## At5g40190 (RNA ligase/cyclic nucleotide phosphodiesterase family protein), Arabidopsis thaliana

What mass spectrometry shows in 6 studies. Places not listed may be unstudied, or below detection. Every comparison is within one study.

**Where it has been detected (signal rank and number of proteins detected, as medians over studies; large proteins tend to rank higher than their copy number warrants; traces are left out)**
• shoot [#2400 of 6100 (2 studies, 1900 to 2900)]
• root [#3600 of 7600 (3 studies, 2400 to 5100)]
• seedling [#3100 of 5400 (3 studies, 1900 to 3500)]

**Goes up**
• Arabidopsis thaliana plants | nitrogen starvation vs control with nitrogen, in atg8 nine-gene mutant | 2.8x (n=4)